CDSP32 (Thioredoxin-like protein CDSP32, chloroplastic) in Arabidopsis thaliana

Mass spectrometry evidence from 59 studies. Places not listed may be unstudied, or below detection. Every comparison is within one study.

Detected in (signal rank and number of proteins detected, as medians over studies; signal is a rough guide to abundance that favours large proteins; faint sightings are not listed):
- seedling [rank 310 of 3800 (18 studies, middle half 280 to 560)]
- shoot [rank 370 of 4400 (5 studies, 140 to 580)]
- seedling (Arabidopsis thaliana with Actinacidiphila cocklensis) [rank 280 of 2400 (1 study)]
- seedling (Arabidopsis thaliana with Actinacidiphila bryophytorum) [rank 290 of 2400 (1 study)]
- rosette [rank 400 of 3100 (4 studies, 310 to 570)]
- leaf [rank 420 of 2100 (17 studies, middle half 330 to 800)]
- leaf epidermis [rank 610 of 3700 (1 study)]
- leaf epidermis (Arabidopsis thaliana with Fusarium graminearum) [rank 790 of 3600 (1 study)]
- whole plant [rank 930 of 4600 (5 studies, 740 to 1700)]

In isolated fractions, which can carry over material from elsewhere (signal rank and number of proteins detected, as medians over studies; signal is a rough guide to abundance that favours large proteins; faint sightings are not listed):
- rosette, apoplast [rank 80 of 780 (1 study)]
- chloroplasts [rank 300 of 3700 (1 study)]
- leaf, thylakoid membranes [rank 360 of 2000 (1 study)]
- leaf, ammonium sulfate fraction [rank 300 of 1300 (1 study)]
- leaf apoplast, apoplastic fluid [rank 360 of 1800 (1 study)]
- cotyledon, soluble fraction [rank 370 of 1800 (1 study)]
- shoot, thylakoids [rank 480 of 2600 (1 study)]
- leaf apoplast, apoplastic fluid (Arabidopsis thaliana with Albugo laibachii) [rank 500 of 2000 (1 study)]
- leaf apoplast, apoplastic fluid (Arabidopsis thaliana with Albugo candida) [rank 590 of 2000 (1 study)]

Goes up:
- seedlings of Arabidopsis thaliana Col-0; clpc1 mutant vs wild type: 1.6-fold (n=3)
- whole seedlings of Arabidopsis thaliana Col-0 grown 3 days in the dark; 24 h white light vs 0 h (etiolated): 4.9-fold (n=3)
- whole seedlings of Arabidopsis thaliana Col-0 grown 3 days in the dark; 48 h white light vs 0 h (etiolated): 9.9-fold (n=3)
- whole seedlings of Arabidopsis thaliana Col-0 grown 3 days in the dark; 72 h white light vs 0 h (etiolated): 9.6-fold (n=3)
- whole seedlings of Arabidopsis thaliana Col-0 grown 3 days in the dark; 96 h white light vs 0 h (etiolated): 9.5-fold (n=3)
- Arabidopsis thaliana cell suspension cultures; light-grown vs dark-grown: quantified only in light (n=4)

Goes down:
- rosette leaves of Arabidopsis thaliana Col-0 plants; combined high light and chilling stress (72 h) vs control conditions, in Col-0: 1.8-fold (n=3)
- seeds of Arabidopsis thaliana accession Cvi-0 vs seeds of Arabidopsis thaliana accession Col-0; Cvi-0 vs Col-0, imbibed seeds, monosomal fraction: 2-fold (n=3)
- 3-day-old Arabidopsis thaliana seedlings; bpg2 mutant with heterozygous uS10c deletion vs wild type: 2.5-fold (n=3)
- 6-day-old Arabidopsis thaliana Col-0 seedlings; lincomycin vs untreated, in Col-0: 11-fold (n=3)
- whole Arabidopsis thaliana plants; var1-1 mutant vs wild type, under cold stress at 12 °C: 2-fold (n=3)
- shoots of 14-day-old Arabidopsis thaliana seedlings grown on MS Gelzan plates; proUBQ10::sfGFP-MfnG (OMY-producing) vs wild type: 1.8-fold (n=3)
- Arabidopsis thaliana Col-0 plants; carbon starvation vs control with carbon: 3.5-fold (n=4)
- Arabidopsis thaliana Col-0 plants; nitrogen starvation vs control with nitrogen: 6.8-fold (n=4)
- Arabidopsis thaliana plants; carbon starvation vs control with carbon, in atg5 knockout: 3.6-fold (n=4)
- Arabidopsis thaliana plants; nitrogen starvation vs control with nitrogen, in atg5 knockout: 12-fold (n=4); this study has 4 more such comparisons

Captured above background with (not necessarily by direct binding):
- anti-GFP pull-downs of granule-enriched lysate from Arabidopsis thaliana seedlings grown in liquid culture at room temperature; GAPCP1-GFP pull-down vs GFP alone: quantified only in GAPCP1-GFP (n=4)
- anti-GFP pull-downs from Arabidopsis thaliana seedlings; GFP-FREE1 pull-down vs GFP alone: quantified only in GFP-FREE1 (n=3)
- streptavidin pull-downs from Arabidopsis thaliana seedlings expressing RGA-TurboID vs streptavidin pull-downs from Arabidopsis thaliana seedlings expressing GFP-TurboID; RGA-TurboID pull-down vs GFP-TurboID control: 2.4-fold (n=3)